## Retinal proteins of albino versus pigmented hyperopic guinea pigs

Retinas from albino and pigmented guinea pigs were compared at postnatal day 14. All animals had spontaneously developed hyperopic eyes. Albino guinea pigs are more susceptible to myopia, so comparing eyes with similar refraction looks for molecular features of that predisposition. The two groups come from different pigmentation backgrounds, so they may differ genetically in more than pigment.

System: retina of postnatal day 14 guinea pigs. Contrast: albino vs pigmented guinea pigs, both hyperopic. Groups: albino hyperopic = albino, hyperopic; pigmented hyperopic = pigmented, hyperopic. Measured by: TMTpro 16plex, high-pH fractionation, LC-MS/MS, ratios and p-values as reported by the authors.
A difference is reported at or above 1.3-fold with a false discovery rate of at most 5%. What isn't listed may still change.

Of 6608 proteins tested, 17 were higher and 18 lower in “albino hyperopic” than in “pigmented hyperopic”.

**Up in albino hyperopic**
LOC100731885 (Tubulin alpha chain) | 2.5-fold
SLC29A1 (Uncharacterized protein) | 2.3-fold
PCP2 (Uncharacterized protein) | 2-fold
UBIAD1 (Uncharacterized protein) | 1.7-fold
PCP4L1 (Purkinje cell protein 4 like 1) | 1.5-fold
NME6 (NDK domain-containing protein) | 1.5-fold
LAMA1 (Laminin subunit alpha 1) | 1.5-fold
DTD2 (Uncharacterized protein) | 1.4-fold
ISYNA1 (Inos-1-P_synth domain-containing protein) | 1.4-fold
AKR1E2 (Aldo_ket_red domain-containing protein) | 1.4-fold
NME2 (Nucleoside diphosphate kinase) | 1.4-fold
GPNMB (PKD domain-containing protein) | 1.4-fold
NT5DC3 (Uncharacterized protein) | 1.4-fold
WDR17 (Uncharacterized protein) | 1.4-fold
PAQR9 (Uncharacterized protein) | 1.3-fold
RCC1L (Uncharacterized protein) | 1.3-fold
XIRP2 (Uncharacterized protein) | 1.3-fold

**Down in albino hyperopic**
SAT2 (N-acetyltransferase domain-containing protein) | 4-fold
FSCN2 (Fascin) | 2.3-fold
S100A11 (Protein S100) | 1.6-fold
H0W3W3 (Lipocln_cytosolic_FA-bd_dom domain-containing protein) | 1.6-fold
AKR1C1 (Aldo_ket_red domain-containing protein) | 1.6-fold
AQP11 (Aquaporin) | 1.6-fold
MMAA (Uncharacterized protein) | 1.5-fold
PNKP (FHA_2 domain-containing protein) | 1.4-fold
PIGN (Phosphatidylinositol glycan anchor biosynthesis class N) | 1.4-fold
LAPTM4B (Uncharacterized protein) | 1.4-fold
PGM1 (Uncharacterized protein) | 1.3-fold
PYGL (Alpha-1,4 glucan phosphorylase) | 1.3-fold
CRABP1 (FABP domain-containing protein) | 1.3-fold
ZFYVE19 (FYVE-type domain-containing protein) | 1.3-fold
NCK2 (Cytoplasmic protein) | 1.3-fold
CABP5 (Uncharacterized protein) | 1.3-fold
APOA1 (Apolipoprotein A-I) | 1.3-fold
FXYD6 (FXYD domain-containing ion transport regulator) | 1.3-fold

Few proteins differ, and most changes are small. Purkinje cell protein 2, a marker of rod bipolar cells, is higher in albino retina. The photoreceptor fascin FSCN2 and the polyamine acetyltransferase SAT2 are lower.